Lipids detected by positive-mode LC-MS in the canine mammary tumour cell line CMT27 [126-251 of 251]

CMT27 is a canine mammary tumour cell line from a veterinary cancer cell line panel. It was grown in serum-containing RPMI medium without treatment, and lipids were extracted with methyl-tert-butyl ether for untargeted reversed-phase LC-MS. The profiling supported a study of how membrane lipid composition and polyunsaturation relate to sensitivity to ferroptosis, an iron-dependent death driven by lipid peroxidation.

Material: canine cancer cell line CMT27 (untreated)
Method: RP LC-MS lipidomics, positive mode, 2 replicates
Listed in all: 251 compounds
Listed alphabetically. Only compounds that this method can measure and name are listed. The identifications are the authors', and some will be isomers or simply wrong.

Name	Detected in
SM 41:1;O2	2/2
SM 42:1;O2	2/2
SM 42:2;O2	2/2
SM 42:3;O2	2/2
SM 44:1;O2	2/2
SM 44:2;O2	2/2
ST 27:1;O	2/2
ST 27:2;O	2/2
TG 12:0_12:0_14:0	1/2
TG 12:0_12:0_16:0	2/2
TG 12:0_14:0_16:0	2/2
TG 12:0_14:0_16:1	2/2
TG 12:0_14:1_16:1	2/2
TG 12:0_16:1_18:3	2/2
TG 13:0_14:0_16:0	2/2
TG 13:0_14:0_16:1	2/2
TG 14:0_14:0_16:0	2/2
TG 14:0_14:0_16:1	2/2
TG 14:0_14:1_16:1	2/2
TG 14:0_15:0_16:0	2/2
TG 14:0_15:0_18:1	2/2
TG 14:0_15:0_18:4	2/2
TG 14:0_16:0_16:0	2/2
TG 14:0_16:0_16:1	2/2
TG 14:0_16:0_18:1	2/2
TG 14:0_16:1_16:1	2/2
TG 14:0_16:1_17:1	2/2
TG 14:0_16:1_18:1	2/2
TG 14:1_14:1_16:1	2/2
TG 14:1_15:0_16:1	2/2
TG 14:1_15:1_16:1	2/2
TG 14:1_16:1_16:1	2/2
TG 14:1_16:1_17:1	2/2
TG 14:1_16:1_18:1	2/2
TG 14:1_16:1_18:2	2/2
TG 15:0_16:0_16:0	2/2
TG 15:0_16:0_18:1	2/2
TG 15:0_16:1_18:1	2/2
TG 15:0_18:1_20:4	2/2
TG 15:0_18:1_22:5	2/2
TG 15:1_16:1_18:2	2/2
TG 16:0_16:0_16:0	2/2
TG 16:0_16:0_18:0	2/2
TG 16:0_16:0_18:1	2/2
TG 16:0_16:0_24:0	1/2
TG 16:0_16:1_18:1	2/2
TG 16:0_16:1_22:6	2/2
TG 16:0_17:0_18:0	2/2
TG 16:0_17:0_18:1	2/2
TG 16:0_17:1_18:1	2/2
TG 16:0_18:0_18:0	2/2
TG 16:0_18:0_18:1	2/2
TG 16:0_18:0_19:0	1/2
TG 16:0_18:0_20:0	2/2
TG 16:0_18:0_21:0	1/2
TG 16:0_18:1_18:1	2/2
TG 16:0_18:1_22:0	2/2
TG 16:0_18:1_22:1	2/2
TG 16:0_18:1_22:5	2/2
TG 16:0_18:1_22:6	2/2
TG 16:0_18:1_24:0	2/2
TG 16:0_18:1_24:1	2/2
TG 16:0_18:2_20:4	2/2
TG 16:0_19:0_22:0	1/2
TG 16:0_19:1_22:0	2/2
TG 16:1_16:1_17:1	2/2
TG 16:1_16:1_18:1	2/2
TG 16:1_16:1_18:2	2/2
TG 16:1_16:1_20:4	2/2
TG 16:1_16:1_20:5	2/2
TG 16:1_16:1_22:6	2/2
TG 16:1_17:1_18:1	2/2
TG 16:1_17:1_18:2	2/2
TG 16:1_18:1_18:1	2/2
TG 16:1_18:1_18:2	2/2
TG 16:1_18:1_18:3	2/2
TG 16:1_18:1_20:3	2/2
TG 16:1_18:1_22:6	2/2
TG 16:1_18:1_24:1	2/2
TG 16:1_18:2_22:6	2/2
TG 17:0_18:0_18:1	2/2
TG 17:0_18:1_18:1	2/2
TG 17:0_18:1_20:0	1/2
TG 17:0_18:1_22:1	2/2
TG 17:0_18:1_22:6	2/2
TG 17:1_18:1_18:1	2/2
TG 17:1_18:1_18:2	2/2
TG 17:1_18:1_20:2	2/2
TG 17:1_18:1_20:3	2/2
TG 17:1_18:1_22:1	2/2
TG 17:1_18:1_22:3 (tentative)	2/2
TG 18:0_18:0_18:1	2/2
TG 18:0_18:1_18:1	2/2
TG 18:0_18:1_19:1	2/2
TG 18:0_18:1_20:3	2/2
TG 18:0_18:1_24:0	2/2
TG 18:1_18:1_18:1	2/2
TG 18:1_18:1_18:2	2/2
TG 18:1_18:1_19:1	2/2
TG 18:1_18:1_20:1	2/2
TG 18:1_18:1_20:3	2/2
TG 18:1_18:1_22:2	2/2
TG 18:1_18:1_22:4	2/2
TG 18:1_18:1_22:5	2/2
TG 18:1_18:1_22:6	2/2
TG 18:1_18:1_24:0	2/2
TG 18:1_18:1_24:1	2/2
TG 18:1_18:1_24:5 (tentative)	2/2
TG 18:1_18:2_22:6	2/2
TG 18:1_18:2_24:1	2/2
TG 18:1_19:0_22:0	1/2
TG 18:1_19:0_22:1	2/2
TG 18:1_19:1_20:2	2/2
TG 18:1_19:1_22:1 (tentative)	2/2
TG 18:1_20:1_22:3	2/2
TG 18:1_20:1_24:0	2/2
TG 18:1_20:1_24:1	2/2
TG 18:1_20:2_24:1	2/2
TG 18:1_20:4_24:0	2/2
TG 18:1_21:0_22:1	2/2
TG 18:1_21:0_22:2	2/2
TG 18:1_22:2_24:0	2/2
TG 18:1_22:2_24:1	2/2
TG 18:1_24:0_24:2 (tentative)	2/2
TG 18:2_19:0_22:2	2/2
TG 18:2_21:0_22:2	2/2